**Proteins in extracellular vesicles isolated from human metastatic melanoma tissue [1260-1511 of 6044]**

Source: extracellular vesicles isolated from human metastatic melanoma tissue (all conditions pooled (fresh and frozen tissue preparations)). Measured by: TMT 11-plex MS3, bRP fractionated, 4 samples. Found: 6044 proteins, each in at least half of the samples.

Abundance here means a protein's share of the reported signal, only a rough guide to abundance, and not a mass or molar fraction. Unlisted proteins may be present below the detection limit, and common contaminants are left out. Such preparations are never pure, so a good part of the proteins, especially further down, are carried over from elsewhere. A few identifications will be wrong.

| Rank | Gene name | Accession | Description | Share (ppm) |
| --- | --- | --- | --- | --- |
| 1260 | GNA11 | P29992 | Guanine nucleotide-binding protein subunit alpha-11 | 220 |
| 1261 | TOP2A | P11388 | DNA topoisomerase 2-alpha | 220 |
| 1262 | KIDINS220 | Q9ULH0 | Kinase D-interacting substrate of 220 kDa | 220 |
| 1263 | SDF2L1 | Q9HCN8 | Stromal cell-derived factor 2-like protein 1 | 220 |
| 1264 | RPL9 | P32969 | Large ribosomal subunit protein uL6 | 220 |
| 1265 | VPS53 | Q5VIR6 | Vacuolar protein sorting-associated protein 53 homolog | 220 |
| 1266 | PIEZO1 | Q92508 | Piezo-type mechanosensitive ion channel component 1 | 220 |
| 1267 | M6PR | P20645 | Cation-dependent mannose-6-phosphate receptor | 220 |
| 1268 | WDR18 | Q9BV38 | WD repeat-containing protein 18 | 220 |
| 1269 | POP1 | Q99575 | Ribonucleases P/MRP protein subunit POP1 | 220 |
| 1270 | MAN2A2 | P49641 | Alpha-mannosidase 2x | 220 |
| 1271 | ARPC2 | O15144 | Actin-related protein 2/3 complex subunit 2 | 220 |
| 1272 | CTSH | P09668 | Pro-cathepsin H | 220 |
| 1273 | L2HGDH | Q9H9P8 | L-2-hydroxyglutarate dehydrogenase, mitochondrial | 220 |
| 1274 | PARP14 | Q460N5 | Protein mono-ADP-ribosyltransferase PARP14 | 220 |
| 1275 | MRPL11 | Q9Y3B7 | Large ribosomal subunit protein uL11m | 220 |
| 1276 | ERLIN1 | O75477 | Erlin-1 | 220 |
| 1277 | CA2 | P00918 | Carbonic anhydrase 2 | 220 |
| 1278 | SEC23A | Q15436 | Protein transport protein Sec23A | 220 |
| 1279 | MRPS7 | Q9Y2R9 | Small ribosomal subunit protein uS7m | 220 |
| 1280 | HSPB1 | P04792 | Heat shock protein beta-1 | 210 |
| 1281 | RRP12 | Q5JTH9 | RRP12-like protein | 210 |
| 1282 | LTN1 | O94822 | E3 ubiquitin-protein ligase listerin | 210 |
| 1283 | PTPN6 | P29350 | Tyrosine-protein phosphatase non-receptor type 6 | 210 |
| 1284 | NAMPT | P43490 | Nicotinamide phosphoribosyltransferase | 210 |
| 1285 | CHCHD3 | Q9NX63 | MICOS complex subunit MIC19 | 210 |
| 1286 | NRP2 | O60462 | Neuropilin-2 | 210 |
| 1287 | JCHAIN | P01591 | Immunoglobulin J chain | 210 |
| 1288 | VPS35L | Q7Z3J2 | VPS35 endosomal protein-sorting factor-like | 210 |
| 1289 | NLN | Q9BYT8 | Neurolysin, mitochondrial | 210 |
| 1290 | BCL2L13 | Q9BXK5 | Bcl-2-like protein 13 | 210 |
| 1291 | HADH | Q16836 | Hydroxyacyl-coenzyme A dehydrogenase, mitochondrial | 210 |
| 1292 | LPCAT2 | Q7L5N7 | Lysophosphatidylcholine acyltransferase 2 | 210 |
| 1293 | NDUFB10 | O96000 | NADH dehydrogenase [ubiquinone] 1 beta subcomplex subunit 10 | 210 |
| 1294 | BRIX1 | Q8TDN6 | Ribosome biogenesis protein BRX1 homolog | 210 |
| 1295 | RPS4Y1 | P22090 | Small ribosomal subunit protein eS4, Y isoform 1 | 210 |
| 1296 | PRKCD | Q05655 | Protein kinase C delta type | 210 |
| 1297 | BIRC6 | Q9NR09 | Dual E2 ubiquitin-conjugating enzyme/E3 ubiquitin-protein ligase BIRC6 | 210 |
| 1298 | PSMA1 | P25786 | Proteasome subunit alpha type-1 | 210 |
| 1299 | AP1B1 | Q10567 | AP-1 complex subunit beta-1 | 210 |
| 1300 | CD109 | Q6YHK3 | CD109 antigen | 210 |
| 1301 | ARFGEF2 | Q9Y6D5 | Brefeldin A-inhibited guanine nucleotide-exchange protein 2 | 210 |
| 1302 | INTS1 | Q8N201 | Integrator complex subunit 1 | 210 |
| 1303 | GNB2 | P62879 | Guanine nucleotide-binding protein G(I)/G(S)/G(T) subunit beta-2 | 210 |
| 1304 | GART | P22102 | Trifunctional purine biosynthetic protein adenosine-3 | 210 |
| 1305 | EXOC7 | Q9UPT5 | Exocyst complex component 7 | 210 |
| 1306 | TAP1 | Q03518 | Antigen peptide transporter 1 | 210 |
| 1307 | RAB6A | P20340 | Ras-related protein Rab-6A | 210 |
| 1308 | AMPD2 | Q01433 | AMP deaminase 2 | 210 |
| 1309 | MDN1 | Q9NU22 | Midasin | 210 |
| 1310 | ENPP1 | P22413 | Ectonucleotide pyrophosphatase/phosphodiesterase family member 1 | 210 |
| 1311 | ATP5PB | P24539 | ATP synthase peripheral stalk subunit b, mitochondrial | 210 |
| 1312 | RDH11 | Q8TC12 | Retinol dehydrogenase 11 | 210 |
| 1313 | PSMD7 | P51665 | 26S proteasome non-ATPase regulatory subunit 7 | 210 |
| 1314 | SERBP1 | Q8NC51 | SERPINE1 mRNA-binding protein 1 | 210 |
| 1315 | TAGLN | Q01995 | Transgelin | 210 |
| 1316 | NPR2 | P20594 | Atrial natriuretic peptide receptor 2 | 210 |
| 1317 | ERGIC2 | Q96RQ1 | Endoplasmic reticulum-Golgi intermediate compartment protein 2 | 210 |
| 1318 | TMEM205 | Q6UW68 | Transmembrane protein 205 | 210 |
| 1319 | ANKRD44 | Q8N8A2 | Serine/threonine-protein phosphatase 6 regulatory ankyrin repeat subunit B | 210 |
| 1320 | KIF2A | O00139 | Kinesin-like protein KIF2A | 210 |
| 1321 | FARSB | Q9NSD9 | Phenylalanine--tRNA ligase beta subunit | 210 |
| 1322 | DLAT | P10515 | Dihydrolipoyllysine-residue acetyltransferase component of pyruvate dehydrogenase complex, mitochondrial | 210 |
| 1323 | ENG | P17813 | Endoglin | 210 |
| 1324 | MRPS15 | P82914 | Small ribosomal subunit protein uS15m | 210 |
| 1325 | GAK | O14976 | Cyclin-G-associated kinase | 210 |
| 1326 | ALG14 | Q96F25 | UDP-N-acetylglucosamine transferase subunit ALG14 | 210 |
| 1327 | NEU1 | Q99519 | Sialidase-1 | 210 |
| 1328 | ATP6V1D | Q9Y5K8 | V-type proton ATPase subunit D | 210 |
| 1329 | PLEKHA5 | Q9HAU0 | Pleckstrin homology domain-containing family A member 5 | 210 |
| 1330 | ICA1 | Q05084 | Islet cell autoantigen 1 | 210 |
| 1331 | KCNAB2 | Q13303 | Voltage-gated potassium channel subunit beta-2 | 210 |
| 1332 | HMOX2 | P30519 | Heme oxygenase 2 | 210 |
| 1333 | TXNDC12 | O95881 | Thioredoxin domain-containing protein 12 | 210 |
| 1334 | PLOD2 | O00469 | Procollagen-lysine,2-oxoglutarate 5-dioxygenase 2 | 210 |
| 1335 | IMPDH2 | P12268 | Inosine-5'-monophosphate dehydrogenase 2 | 210 |
| 1336 | PEX11B | O96011 | Peroxisomal membrane protein 11B | 210 |
| 1337 | CYBC1 | Q9BQA9 | Cytochrome b-245 chaperone 1 | 210 |
| 1338 | C1QB | P02746 | Complement C1q subcomponent subunit B | 210 |
| 1339 | KDSR | Q06136 | 3-ketodihydrosphingosine reductase | 210 |
| 1340 | PABPC4 | Q13310 | Polyadenylate-binding protein 4 | 210 |
| 1341 | ATP5MG | O75964 | ATP synthase F(0) complex subunit g, mitochondrial | 210 |
| 1342 | PGRMC2 | O15173 | Membrane-associated progesterone receptor component 2 | 210 |
| 1343 | SLC30A1 | Q9Y6M5 | Proton-coupled zinc antiporter SLC30A1 | 210 |
| 1344 | HBS1L | Q9Y450 | HBS1-like protein | 210 |
| 1345 | MNDA | P41218 | Myeloid cell nuclear differentiation antigen | 210 |
| 1346 | ELMO1 | Q92556 | Engulfment and cell motility protein 1 | 200 |
| 1347 | RPL13 | P26373 | Large ribosomal subunit protein eL13 | 200 |
| 1348 | SPNS1 | Q9H2V7 | Protein spinster homolog 1 | 200 |
| 1349 | CFL1 | P23528 | Cofilin-1 | 200 |
| 1350 | CYP27A1 | Q02318 | Sterol 26-hydroxylase, mitochondrial | 200 |
| 1351 | EIF3I | Q13347 | Eukaryotic translation initiation factor 3 subunit I | 200 |
| 1352 | NOP2 | P46087 | 28S rRNA (cytosine(4447)-C(5))-methyltransferase | 200 |
| 1353 | PSMC2 | P35998 | 26S proteasome regulatory subunit 7 | 200 |
| 1354 | DHX36 | Q9H2U1 | ATP-dependent DNA/RNA helicase DHX36 | 200 |
| 1355 | OPLAH | O14841 | 5-oxoprolinase | 200 |
| 1356 | LYPLA2 | O95372 | Acyl-protein thioesterase 2 | 200 |
| 1357 | PIP5K1A | Q99755 | Phosphatidylinositol 4-phosphate 5-kinase type-1 alpha | 200 |
| 1358 | ROCK2 | O75116 | Rho-associated protein kinase 2 | 200 |
| 1359 | UBE4B | O95155 | Ubiquitin conjugation factor E4 B | 200 |
| 1360 | PLSCR1 | O15162 | Phospholipid scramblase 1 | 200 |
| 1361 | ARHGEF40 | Q8TER5 | Rho guanine nucleotide exchange factor 40 | 200 |
| 1362 | SLC2A1 | P11166 | Solute carrier family 2, facilitated glucose transporter member 1 | 200 |
| 1363 | SCAMP1 | O15126 | Secretory carrier-associated membrane protein 1 | 200 |
| 1364 | CUL5 | Q93034 | Cullin-5 | 200 |
| 1365 | CTSZ | Q9UBR2 | Cathepsin Z | 200 |
| 1366 | DOCK10 | Q96BY6 | Dedicator of cytokinesis protein 10 | 200 |
| 1367 | RTN3 | O95197 | Reticulon-3 | 200 |
| 1368 | OLA1 | Q9NTK5 | Obg-like ATPase 1 | 200 |
| 1369 | TSFM | P43897 | Elongation factor Ts, mitochondrial | 200 |
| 1370 | VANGL1 | Q8TAA9 | Vang-like protein 1 | 200 |
| 1371 | RAB5B | P61020 | Ras-related protein Rab-5B | 200 |
| 1372 | ABCF1 | Q8NE71 | ATP-binding cassette sub-family F member 1 | 200 |
| 1373 | RNF167 | Q9H6Y7 | E3 ubiquitin-protein ligase RNF167 | 200 |
| 1374 | NIFK | Q9BYG3 | MKI67 FHA domain-interacting nucleolar phosphoprotein | 200 |
| 1375 | RALGAPB | Q86X10 | Ral GTPase-activating protein subunit beta | 200 |
| 1376 | TIMM50 | Q3ZCQ8 | Mitochondrial import inner membrane translocase subunit TIM50 | 200 |
| 1377 | PFKP | Q01813 | ATP-dependent 6-phosphofructokinase, platelet type | 200 |
| 1378 | EEF1B2 | P24534 | Elongation factor 1-beta | 200 |
| 1379 | HNRNPLL | Q8WVV9 | Heterogeneous nuclear ribonucleoprotein L-like | 200 |
| 1380 | GTF2I | P78347 | General transcription factor II-I | 200 |
| 1381 | EIF5B | O60841 | Eukaryotic translation initiation factor 5B | 200 |
| 1382 | DNAAF5 | Q86Y56 | Dynein axonemal assembly factor 5 | 200 |
| 1383 | RAB21 | Q9UL25 | Ras-related protein Rab-21 | 200 |
| 1384 | FAM210A | Q96ND0 | Protein FAM210A | 200 |
| 1385 | WDR5 | P61964 | WD repeat-containing protein 5 | 200 |
| 1386 | RRP1 | P56182 | Ribosomal RNA processing protein 1 homolog A | 200 |
| 1387 | PCK2 | Q16822 | Phosphoenolpyruvate carboxykinase [GTP], mitochondrial | 200 |
| 1388 | SMC4 | Q9NTJ3 | Structural maintenance of chromosomes protein 4 | 200 |
| 1389 | SLC33A1 | O00400 | Acetyl-coenzyme A transporter 1 | 200 |
| 1390 | COX6C | P09669 | Cytochrome c oxidase subunit 6C | 200 |
| 1391 | CYB5R1 | Q9UHQ9 | NADH-cytochrome b5 reductase 1 | 200 |
| 1392 | WFS1 | O76024 | Wolframin | 200 |
| 1393 | TBK1 | Q9UHD2 | Serine/threonine-protein kinase TBK1 | 200 |
| 1394 | SERPINC1 | P01008 | Antithrombin-III | 200 |
| 1395 | IQGAP2 | Q13576 | Ras GTPase-activating-like protein IQGAP2 | 200 |
| 1396 | DOCK11 | Q5JSL3 | Dedicator of cytokinesis protein 11 | 200 |
| 1397 | NDUFA4 | O00483 | Cytochrome c oxidase subunit NDUFA4 | 200 |
| 1398 | ATP6AP1 | Q15904 | V-type proton ATPase subunit S1 | 200 |
| 1399 | TRMT10C | Q7L0Y3 | tRNA methyltransferase 10 homolog C | 200 |
| 1400 | RAB6B | Q9NRW1 | Ras-related protein Rab-6B | 200 |
| 1401 | ATR | Q13535 | Serine/threonine-protein kinase ATR | 200 |
| 1402 | NIPSNAP1 | Q9BPW8 | Protein NipSnap homolog 1 | 200 |
| 1403 | PRPF40A | O75400 | Pre-mRNA-processing factor 40 homolog A | 200 |
| 1404 | CD46 | P15529 | Membrane cofactor protein | 200 |
| 1405 | ABCB7 | O75027 | Iron-sulfur clusters transporter ABCB7, mitochondrial | 200 |
| 1406 | PROS1 | P07225 | Vitamin K-dependent protein S | 200 |
| 1407 | MUL1 | Q969V5 | Mitochondrial ubiquitin ligase activator of NFKB 1 | 200 |
| 1408 | CORO7 | P57737 | Coronin-7 | 200 |
| 1409 | SELENOT | P62341 | Thioredoxin reductase-like selenoprotein T | 200 |
| 1410 | ETF1 | P62495 | Eukaryotic peptide chain release factor subunit 1 | 200 |
| 1411 | PNPLA6 | Q8IY17 | Patatin-like phospholipase domain-containing protein 6 | 200 |
| 1412 | WDR33 | Q9C0J8 | pre-mRNA 3' end processing protein WDR33 | 200 |
| 1413 | SH3BP4 | Q9P0V3 | SH3 domain-binding protein 4 | 200 |
| 1414 | SLC17A5 | Q9NRA2 | Sialin | 200 |
| 1415 | MYO18A | Q92614 | Unconventional myosin-XVIIIa | 200 |
| 1416 | APOOL | Q6UXV4 | MICOS complex subunit MIC27 | 190 |
| 1417 | CD276 | Q5ZPR3 | CD276 antigen | 190 |
| 1418 | PDS5A | Q29RF7 | Sister chromatid cohesion protein PDS5 homolog A | 190 |
| 1419 | ARMC9 | Q7Z3E5 | LisH domain-containing protein ARMC9 | 190 |
| 1420 | PTPRF | P10586 | Receptor-type tyrosine-protein phosphatase F | 190 |
| 1421 | SLC1A5 | Q15758 | Neutral amino acid transporter B(0) | 190 |
| 1422 | LARP1 | Q6PKG0 | La-related protein 1 | 190 |
| 1423 | RPS27A | P62979 | Ubiquitin-ribosomal protein eS31 fusion protein | 190 |
| 1424 | RFC4 | P35249 | Replication factor C subunit 4 | 190 |
| 1425 | HNRNPD | Q14103 | Heterogeneous nuclear ribonucleoprotein D0 | 190 |
| 1426 | MROH1 | Q8NDA8 | Maestro heat-like repeat-containing protein family member 1 | 190 |
| 1427 | SPTLC1 | O15269 | Serine palmitoyltransferase 1 | 190 |
| 1428 | SRC | P12931 | Proto-oncogene tyrosine-protein kinase Src | 190 |
| 1429 | CHPF | Q8IZ52 | Chondroitin sulfate synthase 2 | 190 |
| 1430 | CISD1 | Q9NZ45 | CDGSH iron-sulfur domain-containing protein 1 | 190 |
| 1431 | CAST | P20810 | Calpastatin | 190 |
| 1432 | PIGG | Q5H8A4 | GPI ethanolamine phosphate transferase 2, catalytic subunit | 190 |
| 1433 | FLNC | Q14315 | Filamin-C | 190 |
| 1434 | ALG6 | Q9Y672 | Dolichyl pyrophosphate Man9GlcNAc2 alpha-1,3-glucosyltransferase | 190 |
| 1435 | EIF3F | O00303 | Eukaryotic translation initiation factor 3 subunit F | 190 |
| 1436 | PDXDC1 | Q6P996 | Pyridoxal-dependent decarboxylase domain-containing protein 1 | 190 |
| 1437 | B3GALT6 | Q96L58 | Beta-1,3-galactosyltransferase 6 | 190 |
| 1438 | DDX46 | Q7L014 | Probable ATP-dependent RNA helicase DDX46 | 190 |
| 1439 | VPS8 | Q8N3P4 | Vacuolar protein sorting-associated protein 8 homolog | 190 |
| 1440 | SH3BGRL | O75368 | Adapter SH3BGRL | 190 |
| 1441 | INF2 | Q27J81 | Inverted formin-2 | 190 |
| 1442 | NDUFA13 | Q9P0J0 | NADH dehydrogenase [ubiquinone] 1 alpha subcomplex subunit 13 | 190 |
| 1443 | ARHGAP1 | Q07960 | Rho GTPase-activating protein 1 | 190 |
| 1444 | MYH14 | Q7Z406 | Myosin-14 | 190 |
| 1445 | FXR1 | P51114 | RNA-binding protein FXR1 | 190 |
| 1446 | ARSA | P15289 | Arylsulfatase A | 190 |
| 1447 | NOL9 | Q5SY16 | Polynucleotide 5'-hydroxyl-kinase NOL9 | 190 |
| 1448 | ABCC10 | Q5T3U5 | ATP-binding cassette sub-family C member 10 | 190 |
| 1449 | HERC1 | Q15751 | Probable E3 ubiquitin-protein ligase HERC1 | 190 |
| 1450 | APOH | P02749 | Beta-2-glycoprotein 1 | 190 |
| 1451 | ECI2 | O75521 | Enoyl-CoA delta isomerase 2 | 190 |
| 1452 | CPVL | Q9H3G5 | Probable serine carboxypeptidase CPVL | 190 |
| 1453 | RICTOR | Q6R327 | Rapamycin-insensitive companion of mTOR | 190 |
| 1454 | FEN1 | P39748 | Flap endonuclease 1 | 190 |
| 1455 | SAE1 | Q9UBE0 | SUMO-activating enzyme subunit 1 | 190 |
| 1456 | CLTB | P09497 | Clathrin light chain B | 190 |
| 1457 | VPS26B | Q4G0F5 | Vacuolar protein sorting-associated protein 26B | 190 |
| 1458 | TAGLN2 | P37802 | Transgelin-2 | 190 |
| 1459 | ALDH1B1 | P30837 | Aldehyde dehydrogenase X, mitochondrial | 190 |
| 1460 | LARS2 | Q15031 | Leucine--tRNA ligase, mitochondrial | 190 |
| 1461 | CD36 | P16671 | Platelet glycoprotein 4 | 190 |
| 1462 | DNM1L | O00429 | Dynamin-1-like protein | 190 |
| 1463 | PECAM1 | P16284 | Platelet endothelial cell adhesion molecule | 190 |
| 1464 | HNRNPH2 | P55795 | Heterogeneous nuclear ribonucleoprotein H2 | 190 |
| 1465 | SRPX | P78539 | Sushi repeat-containing protein SRPX | 190 |
| 1466 | TWF2 | Q6IBS0 | Twinfilin-2 | 190 |
| 1467 | WDR81 | Q562E7 | WD repeat-containing protein 81 | 190 |
| 1468 | EXOC3 | O60645 | Exocyst complex component 3 | 190 |
| 1469 | MGAT5 | Q09328 | Alpha-1,6-mannosylglycoprotein 6-beta-N-acetylglucosaminyltransferase A | 190 |
| 1470 | NEK9 | Q8TD19 | Serine/threonine-protein kinase Nek9 | 190 |
| 1471 | H1-3 | P16402 | Histone H1.3 | 190 |
| 1472 | ACO1 | P21399 | Cytoplasmic aconitate hydratase | 190 |
| 1473 | ACADSB | P45954 | Short/branched chain specific acyl-CoA dehydrogenase, mitochondrial | 190 |
| 1474 | USE1 | Q9NZ43 | Vesicle transport protein USE1 | 190 |
| 1475 | SNX5 | Q9Y5X3 | Sorting nexin-5 | 190 |
| 1476 | GLOD4 | Q9HC38 | Glyoxalase domain-containing protein 4 | 190 |
| 1477 | SPCS3 | P61009 | Signal peptidase complex subunit 3 | 180 |
| 1478 | TUBB6 | Q9BUF5 | Tubulin beta-6 chain | 180 |
| 1479 | EFCAB14 | O75071 | EF-hand calcium-binding domain-containing protein 14 | 180 |
| 1480 | MYO1E | Q12965 | Unconventional myosin-Ie | 180 |
| 1481 | MSH6 | P52701 | DNA mismatch repair protein Msh6 | 180 |
| 1482 | ASPN | Q9BXN1 | Asporin | 180 |
| 1483 | LMF2 | Q9BU23 | Lipase maturation factor 2 | 180 |
| 1484 | CAPN2 | P17655 | Calpain-2 catalytic subunit | 180 |
| 1485 | HSD17B10 | Q99714 | 3-hydroxyacyl-CoA dehydrogenase type-2 | 180 |
| 1486 | ATG9A | Q7Z3C6 | Autophagy-related protein 9A | 180 |
| 1487 | NDUFB11 | Q9NX14 | NADH dehydrogenase [ubiquinone] 1 beta subcomplex subunit 11, mitochondrial | 180 |
| 1488 | FDFT1 | P37268 | Squalene synthase | 180 |
| 1489 | ITGAL | P20701 | Integrin alpha-L | 180 |
| 1490 | MBLAC2 | Q68D91 | Acyl-coenzyme A thioesterase MBLAC2 | 180 |
| 1491 | CAPZA2 | P47755 | F-actin-capping protein subunit alpha-2 | 180 |
| 1492 | AOC3 | Q16853 | Amine oxidase [copper-containing] 3 | 180 |
| 1493 | SMARCA2 | P51531 | SWI/SNF-related matrix-associated actin-dependent regulator of chromatin subfamily A member 2 | 180 |
| 1494 | ATP11C | Q8NB49 | Phospholipid-transporting ATPase IG | 180 |
| 1495 | SRP54 | P61011 | Signal recognition particle subunit SRP54 | 180 |
| 1496 | RALA | P11233 | Ras-related protein Ral-A | 180 |
| 1497 | STOML2 | Q9UJZ1 | Stomatin-like protein 2, mitochondrial | 180 |
| 1498 | UBE3C | Q15386 | Ubiquitin-protein ligase E3C | 180 |
| 1499 | TMEM230 | Q96A57 | Transmembrane protein 230 | 180 |
| 1500 | SLC7A5 | Q01650 | Large neutral amino acids transporter small subunit 1 | 180 |
| 1501 | CYRIB | Q9NUQ9 | CYFIP-related Rac1 interactor B | 180 |
| 1502 | EIF3H | O15372 | Eukaryotic translation initiation factor 3 subunit H | 180 |
| 1503 | FAP | Q12884 | Prolyl endopeptidase FAP | 180 |
| 1504 | ELP1 | O95163 | Elongator complex protein 1 | 180 |
| 1505 | TMEM181 | Q9P2C4 | Transmembrane protein 181 | 180 |
| 1506 | S100A9 | P06702 | Protein S100-A9 | 180 |
| 1507 | CAPZA1 | P52907 | F-actin-capping protein subunit alpha-1 | 180 |
| 1508 | UQCRFS1 | P47985 | Cytochrome b-c1 complex subunit Rieske, mitochondrial | 180 |
| 1509 | ETFB | P38117 | Electron transfer flavoprotein subunit beta | 180 |
| 1510 | CORO1C | Q9ULV4 | Coronin-1C | 180 |
| 1511 | ARF6 | P62330 | ADP-ribosylation factor 6 | 180 |